== SM 14:1;O2/29:0 ==

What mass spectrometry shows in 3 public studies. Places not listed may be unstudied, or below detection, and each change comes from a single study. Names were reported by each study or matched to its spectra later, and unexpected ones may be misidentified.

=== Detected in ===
• K562 cells (Homo sapiens) — 1 study
• blood plasma (Homo sapiens) — 1 study
• ear skin (Mus musculus) — 1 study